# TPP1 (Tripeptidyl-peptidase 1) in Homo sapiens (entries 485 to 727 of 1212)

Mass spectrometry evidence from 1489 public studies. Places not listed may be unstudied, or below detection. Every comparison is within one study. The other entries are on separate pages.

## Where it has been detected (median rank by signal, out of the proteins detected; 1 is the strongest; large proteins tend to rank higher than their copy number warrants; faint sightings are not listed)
- dermal microvascular endothelial cells; rank 1700 of 6700 (2 studies, 1600 to 1900)
- SIG-M5 cells; rank 1600 of 5800 (1 study)
- HFFF2 cells (Homo sapiens with Human betaherpesvirus 5); rank 1800 of 6800 (1 study)
- BxPC-3 cells; rank 1200 of 3400 (2 studies)
- U937 cells; rank 1600 of 5800 (5 studies, 1500 to 4000)
- JeKo-1 cells; rank 1600 of 5500 (1 study)
- HCT-15 cells; rank 1700 of 5900 (2 studies, 440 to 2900)
- muscle-tendon tissue; rank 1200 of 3000 (1 study)
- prostate tumor orthograft (Homo sapiens with Mus musculus); rank 1200 of 3000 (1 study)
- SK-OV-3 cells; rank 1400 of 3900 (5 studies, 960 to 1900)
- AGS cells; rank 1600 of 5300 (3 studies, 1100 to 1800)
- Ramos cells; rank 1800 of 6600 (3 studies, 1200 to 3300)
- Huh7 cells (Homo sapiens with Dengue virus); rank 930 of 1800 (1 study)
- HMC3 cells; rank 2000 of 8100 (2 studies, 600 to 3300)
- U2OS cells; rank 1500 of 4800 (18 studies, middle half 1200 to 1700)
- esophagus; rank 1300 of 3400 (5 studies, 350 to 2000)
- CD4+CCR6+ T cells; rank 1600 of 5000 (1 study)
- meibomian gland carcinoma cells; rank 1400 of 3800 (1 study)
- PL-21 cells; rank 1700 of 5700 (1 study)
- Huh1 cells; rank 1700 of 5900 (2 studies)
- SW1710 cells; rank 1100 of 2500 (1 study)
- honeycomb cyst airway; rank 1300 of 3500 (1 study)
- bronchial epithelial cells; rank 1500 of 4600 (2 studies, 1100 to 2000)
- esophageal epithelium; rank 1100 of 2500 (1 study)
- HEK293T cells (Homo sapiens with Severe acute respiratory syndrome coronavirus 2); rank 1600 of 5200 (1 study)
- NUGC-4 cells; rank 1100 of 2300 (1 study)
- SET-2 cells; rank 1800 of 5900 (1 study)
- HaCaT cells; rank 1400 of 3900 (7 studies, 820 to 4500)
- NCH82 cells; rank 1200 of 2600 (1 study)
- placental villi; rank 1300 of 3200 (1 study)
- Calu-3 cells (Homo sapiens with Severe acute respiratory syndrome coronavirus 2); rank 2000 of 7400 (4 studies, 1000 to 4000)
- MEG-01 cells; rank 2000 of 7300 (2 studies, 250 to 3700)
- upper respiratory tract swabs (Homo sapiens with Severe acute respiratory syndrome coronavirus 2); rank 800 of 1200 (1 study)
- cortical neurons; rank 1100 of 2200 (1 study)
- PANC-1 and stellate cell co-culture; rank 1100 of 2200 (1 study)
- Ishikawa cells; rank 1700 of 5400 (2 studies, 640 to 2700)
- SaOS-2 cells; rank 1900 of 7000 (1 study)
- BT-474 cells; rank 1800 of 5800 (4 studies, 1400 to 3100)
- RCC4 cells; rank 1800 of 6300 (1 study)
- 3D bone model; rank 1300 of 3300 (1 study)
- BJ fibroblasts; rank 1200 of 2500 (1 study)
- SK-N-SH cells (Homo sapiens with Japanese encephalitis virus); rank 1300 of 3200 (1 study)
- OKF6/TERT1 cells; rank 1500 of 4100 (1 study)
- differentiated neural progenitor cells; rank 1800 of 5900 (1 study)
- hematopoietic stem cells; rank 1400 of 3500 (1 study)
- SW480 cells; rank 2000 of 6900 (7 studies, 740 to 3800)
- proximal tubular epithelial cells; rank 1900 of 6400 (1 study)
- RS4;11 cells; rank 1800 of 5800 (1 study)
- Huh7 cells; rank 2000 of 7300 (10 studies, middle half 1400 to 2700)
- KG-1 cells; rank 1800 of 6000 (1 study)
- neural progenitor cells; rank 1800 of 5700 (5 studies, 560 to 3000)
- HMEC-1 cells; rank 1400 of 3300 (1 study)
- A549 cells (Homo sapiens with Influenza B virus); rank 1700 of 5300 (1 study)
- SF188 cells; rank 1200 of 2800 (1 study)
- induced neurons; rank 1900 of 6400 (5 studies, 1500 to 2400)
- mammary xenograft tumor (Homo sapiens with Mus musculus); rank 2100 of 8100 (1 study)
- placental villi (Homo sapiens with Zika virus); rank 1400 of 3200 (1 study)
- RPE1 cells; rank 1300 of 3000 (5 studies, 750 to 1700)
- 2-cell embryo; rank 1900 of 6100 (1 study)
- gastric cancer cell lines; rank 2100 of 7500 (1 study)
- pleura; rank 1800 of 5500 (1 study)
- N/TERT-1 keratinocytes; rank 2000 of 6900 (1 study)
- SK-BR-3 cells; rank 1800 of 5600 (3 studies, 1100 to 3500)
- pancreatic ductal adenocarcinoma xenograft (Homo sapiens with Mus musculus); rank 1300 of 2800 (1 study)
- MRC-5 cells (Homo sapiens with Simian adenovirus Y25 with Severe acute respiratory syndrome coronavirus 2); rank 1900 of 5900 (1 study)
- H441 cells; rank 2100 of 7600 (3 studies, 2100 to 3000)
- BEAS-2B cells; rank 1800 of 5200 (2 studies)
- fibroblasts; rank 2000 of 6800 (5 studies, 940 to 2600)
- ES-2 cells; rank 1700 of 4800 (1 study)
- neural stem cells; rank 2300 of 8400 (2 studies, 1100 to 3400)
- synovial membrane; rank 2100 of 7000 (1 study)
- MIA PaCa-2 cells; rank 1900 of 6100 (9 studies, middle half 1600 to 2900)
- neural stem cell spheroids; rank 1300 of 2600 (1 study)
- iPSC-derived myoblasts; rank 1900 of 5700 (1 study)
- RD cells; rank 2200 of 7700 (2 studies, 2200 to 2300)
- BE(2)-C cells; rank 2200 of 7400 (1 study)
- induced pluripotent stem cells; rank 2200 of 7500 (18 studies, middle half 1400 to 4000)
- prostate tumor xenograft; rank 980 of 1500 (1 study)
- hCMEC/D3 cells; rank 1900 of 5500 (2 studies, 1600 to 2100)
- cholangiocytes; rank 2200 of 7500 (1 study)
- glioma stem cells; rank 2100 of 7000 (3 studies, 1800 to 2500)
- dental plaque (microbial community with Homo sapiens); rank 1300 of 2500 (1 study)
- SW620 cells; rank 2100 of 6500 (5 studies, 1500 to 4400)
- Huh7 cells (Homo sapiens with MERS coronavirus); rank 2100 of 6900 (1 study)
- MDA-MB-435 cells; rank 1200 of 2000 (1 study)
- pericytes; rank 2100 of 6500 (1 study)
- HEK293T cells; rank 1900 of 5500 (36 studies, middle half 1600 to 2800)
- Huh7 cells (Homo sapiens with Poliovirus); rank 1100 of 1800 (1 study)
- colorectal cancer organoids; rank 1800 of 4600 (4 studies, 740 to 4400)
- KG-1a cells; rank 2000 of 6000 (1 study)
- testis; rank 1600 of 3900 (2 studies, 680 to 2600)
- appendix; rank 1200 of 2000 (1 study)
- T24 cells; rank 1400 of 3000 (3 studies, 1000 to 1600)
- A549 cells; rank 2100 of 6200 (25 studies, middle half 1300 to 3000)
- Ewing sarcoma xenograft tumors (Homo sapiens with Mus musculus); rank 2000 of 5600 (1 study)
- IGROV1 cells; rank 1900 of 5200 (1 study)
- N/TERT keratinocytes; rank 1800 of 4700 (1 study)
- sperm; rank 1800 of 4500 (6 studies, 590 to 3300)
- terminal ileum; rank 1000 of 1500 (1 study)
- SK-N-SH cells (Homo sapiens with West Nile virus); rank 1500 of 3200 (1 study)
- LS174T cells; rank 1800 of 4700 (2 studies, 1500 to 2200)
- B-ALL cells; rank 1100 of 1800 (1 study)
- MCF10A cells; rank 2100 of 6000 (8 studies, middle half 1500 to 3200)
- HEK293 cells; rank 2100 of 6200 (38 studies, middle half 1500 to 3000)
- olfactory neuroepithelial cells; rank 1400 of 2900 (1 study)
- osteosarcoma cells; rank 2300 of 7100 (1 study)
- H292 cells; rank 1100 of 1700 (1 study)
- cartilage chondrocytes; rank 1500 of 3100 (1 study)
- hTERT RPE-1 cells; rank 2300 of 7100 (3 studies, 1500 to 4900)
- COR-L24 cells; rank 2500 of 8500 (1 study)
- cultured adipocytes; rank 2100 of 6000 (1 study)
- pancreatic cancer cells; rank 2100 of 6300 (3 studies, 1700 to 3300)
- kidney tubular epithelial cells; rank 2600 of 9200 (1 study)
- AsPC-1 cells; rank 1700 of 4000 (3 studies, 1500 to 1700)
- fibroblasts (Homo sapiens with Human betaherpesvirus 5); rank 2300 of 6900 (1 study)
- CD8+ CAR-T cells; rank 2200 of 6400 (1 study)
- BT-20 cells; rank 1700 of 4000 (1 study)
- HEL92.1.7 cells; rank 2100 of 5800 (1 study)
- JHOC-5 cells; rank 2300 of 6900 (2 studies, 2200 to 2400)
- Kasumi-1 cells; rank 2000 of 5000 (2 studies, 1400 to 2500)
- MKL-1 cells (Homo sapiens with Merkel cell polyomavirus); rank 1700 of 3900 (1 study)
- surgical drain fluid; rank 1100 of 1700 (1 study)
- SW48 cells; rank 1600 of 3400 (1 study)
- iPSC-derived cardioids; rank 1900 of 4600 (1 study)
- cervical squamous cell carcinoma cells; rank 2200 of 6300 (1 study)
- diffuse intrinsic pontine glioma cells; rank 1400 of 2600 (1 study)
- transplanted colon organoids; rank 1900 of 4700 (1 study)
- A549 cells (Homo sapiens with Influenza A virus); rank 2400 of 7100 (4 studies, 1600 to 3100)
- Hs 766T cells; rank 1500 of 2700 (1 study)
- pluripotent stem cell-derived neurons; rank 1800 of 4100 (1 study)
- AC16 cells; rank 2300 of 6500 (2 studies, 1300 to 3300)
- PNT1A cells; rank 2100 of 5300 (1 study)
- lymphoma cell lines; rank 2700 of 9100 (1 study)
- soleus muscle; rank 1900 of 4700 (2 studies, 1600 to 2300)
- pancreatic stroma; rank 1300 of 2000 (1 study)
- fibroblasts (Homo sapiens with Murine respirovirus); rank 2400 of 7300 (1 study)
- IMR-90 cells; rank 2500 of 7500 (1 study)
- Merkel cell carcinoma xenograft tumor (Homo sapiens with Mus musculus); rank 3000 of 11000 (1 study)
- NCI-H929 cells; rank 2700 of 8500 (1 study)
- HPAF-II cells; rank 1500 of 2700 (3 studies, 1000 to 2000)
- THP-1 macrophages (Homo sapiens with Vaccinia virus); rank 2500 of 7200 (1 study)
- Huh7 cells (Homo sapiens with Zika virus); rank 1200 of 1800 (1 study)
- SH-SY5Y cells; rank 2500 of 7300 (14 studies, middle half 2000 to 3000)
- mesangial cells; rank 2400 of 6800 (1 study)
- A549-ACE2 cells (Homo sapiens with Severe acute respiratory syndrome-related coronavirus); rank 2200 of 5700 (1 study)
- A431 cells; rank 2300 of 6200 (2 studies, 2000 to 2700)
- low-grade serous ovarian carcinoma cell lines; rank 2200 of 5500 (1 study)
- HCC1937 cells; rank 1900 of 4100 (1 study)
- H9 embryonic stem cells; rank 2000 of 4600 (1 study)
- KBM-7 cells; rank 2600 of 7500 (1 study)
- WaGa cells (Homo sapiens with Merkel cell polyomavirus); rank 1900 of 4200 (1 study)
- EA.hy926 cells; rank 2600 of 7900 (2 studies, 1200 to 4100)
- 1321N1 cells; rank 3100 of 11000 (1 study)
- HFF cells infected with parasites (Toxoplasma gondii with Homo sapiens); rank 1900 of 4000 (1 study)
- ERα-CALUX cells; rank 2100 of 4700 (1 study)
- iPSC-derived neural cells; rank 2800 of 8300 (1 study)
- HMy2.C1R cells; rank 2700 of 7700 (1 study)
- urothelial tumor cells; rank 1900 of 3700 (1 study)
- iPSC-derived cardiomyocyte differentiation culture; rank 2000 of 4400 (1 study)
- HCT116 cells; rank 2300 of 5600 (28 studies, middle half 1500 to 2900)
- iPS cells; rank 1900 of 3800 (4 studies, 1500 to 2500)
- LNCaP AI cells; rank 2500 of 6700 (1 study)
- HCA2 fibroblasts; rank 1400 of 2000 (1 study)
- trophectoderm stem cells; rank 1700 of 3000 (1 study)
- embryonic stem cells; rank 2600 of 7100 (6 studies, 750 to 5100)
- U251 cells; rank 2300 of 5400 (3 studies, 1000 to 3400)
- ECRF24 cells; rank 1800 of 3300 (1 study)
- SNU-387 cells; rank 2500 of 6300 (2 studies, 1800 to 3100)
- Expi293F cells; rank 1800 of 3400 (1 study)
- A2780 cells; rank 2400 of 6100 (4 studies, 1000 to 3100)
- BT-549 cells; rank 2600 of 7000 (3 studies, 2500 to 4700)
- SEM cells; rank 2800 of 8100 (1 study)
- MDA-MB-231 cells; rank 2200 of 4900 (27 studies, middle half 1500 to 2700)
- intrahepatic cholangiocarcinoma cell lines; rank 1600 of 2700 (1 study)
- A549-ACE2 cells; rank 2400 of 5700 (3 studies, 2200 to 3200)
- colon cancer cells; rank 2500 of 6100 (1 study)
- SK-MEL-2 cells; rank 2600 of 6600 (1 study)
- HPNE cells; rank 2200 of 4900 (1 study)
- SUIT-2 cells; rank 1600 of 2500 (1 study)
- MCF-7 cells; rank 2200 of 4600 (17 studies, middle half 1800 to 2300)
- LS1034 cells; rank 2800 of 7900 (1 study)
- HBEC3-KT cells; rank 2200 of 4600 (1 study)
- SW1990 cells; rank 2700 of 7000 (1 study)
- C-28/I2 cells; rank 2000 of 3800 (1 study)
- Huh-7 Lunet cells; rank 1700 of 2700 (1 study)
- CaOV3 cells; rank 2300 of 5000 (1 study)
- HEL cells; rank 2400 of 5500 (1 study)
- MelJuSo cells; rank 2300 of 5000 (2 studies, 1800 to 2800)
- CHLA-266 cells; rank 1700 of 2700 (1 study)
- H226 cells; rank 1900 of 3100 (1 study)
- H1792 cells; rank 1800 of 2900 (1 study)
- UT-7 cells; rank 2500 of 5900 (1 study)
- T-REx-293 cells; rank 2800 of 7100 (2 studies, 2500 to 3100)
- OECM-1 cells; rank 2700 of 6700 (1 study)
- SGBS preadipocytes; rank 1700 of 2600 (1 study)
- WM-266-4 cells; rank 1700 of 2500 (1 study)
- tumor; rank 2700 of 6200 (1 study)
- tumor pericytes; rank 2500 of 5600 (1 study)
- A549-ACE2 cells (Homo sapiens with Severe acute respiratory syndrome coronavirus 2); rank 2600 of 5700 (3 studies, 2100 to 3200)
- Patu-T cells; rank 1800 of 2800 (1 study)
- Jurkat cells; rank 2700 of 6500 (11 studies, middle half 1800 to 4100)
- A375 cells; rank 2600 of 5800 (11 studies, middle half 1700 to 3400)
- H460 cells; rank 2800 of 6500 (1 study)
- telencephalic organoids; rank 2600 of 5900 (1 study)
- EGI-1 cells; rank 2600 of 5800 (1 study)
- Huh7 cells (Homo sapiens with Severe acute respiratory syndrome coronavirus 2); rank 2600 of 5900 (2 studies, 2400 to 2800)
- urothelial tumoroids; rank 2100 of 3800 (1 study)
- SD-1 cells; rank 2600 of 5700 (1 study)
- SKOV3-IP1 cells; rank 2700 of 6300 (1 study)
- T-ALL cells; rank 2400 of 4800 (2 studies, 930 to 3900)
- THP-1 cells (Homo sapiens with Semliki Forest virus); rank 2500 of 4900 (1 study)
- fibroblasts (Homo sapiens with human cytomegalovirus); rank 2900 of 6600 (1 study)
- A549 cells (Homo sapiens with Severe acute respiratory syndrome coronavirus 2); rank 2600 of 5500 (2 studies, 1900 to 3400)
- HCCLM3 cells; rank 2700 of 5800 (1 study)
- hippocampal graft (Homo sapiens with Mus musculus); rank 3100 of 7600 (1 study)
- OE19 cells; rank 2000 of 3200 (1 study)
- PeTa cells; rank 2200 of 3700 (1 study)
- Huh7 cells (Homo sapiens with SARS coronavirus); rank 2900 of 6500 (1 study)
- Purkinje cells; rank 2100 of 3400 (1 study)
- 293T cells; rank 2700 of 5400 (2 studies, 2200 to 3200)
- PEO1 cells; rank 2900 of 6300 (1 study)
- A375R cells; rank 2700 of 5600 (1 study)
- double-positive cells; rank 2800 of 5800 (1 study)
- DU145 cells; rank 2900 of 6200 (2 studies, 2600 to 3200)
- HFFF-TERT fibroblasts (Homo sapiens with Human betaherpesvirus 5); rank 3100 of 7000 (2 studies, 2500 to 3600)
- 293T cells (Homo sapiens with Severe acute respiratory syndrome coronavirus 2); rank 3200 of 7600 (1 study)
- H4 neuroglioma cells; rank 2200 of 3500 (1 study)
- HAP1 cells; rank 3100 of 7100 (8 studies, middle half 2300 to 3600)
- stem cell-derived cerebral organoids; rank 2800 of 5600 (1 study)
- KM12L4a cells; rank 2800 of 5600 (1 study)
- neurons; rank 2800 of 5800 (1 study)
- MOLT-16 cells; rank 2200 of 3400 (1 study)
- U1 cells (Homo sapiens with Human immunodeficiency virus 1); rank 3000 of 6400 (1 study)
- lymphoblastoid cells; rank 2300 of 3600 (2 studies, 1500 to 3100)
- pluripotent stem cells; rank 2900 of 5600 (1 study)
- ALL-SIL cells; rank 2200 of 3300 (1 study)
- UM-UC-3 cells; rank 2500 of 4100 (2 studies, 1700 to 3200)
- WPMY-1 cells; rank 2100 of 3100 (1 study)
- Caco-2 cells (Homo sapiens with Severe acute respiratory syndrome coronavirus 2); rank 2700 of 5100 (4 studies, 1500 to 3400)
- GSC456 glioblastoma stem cells; rank 3200 of 7000 (1 study)
- OVCAR-8 cells; rank 3100 of 6300 (2 studies, 1800 to 4400)
- KM12 cells; rank 3200 of 6700 (1 study)
- JJN-3 cells; rank 3600 of 8400 (1 study)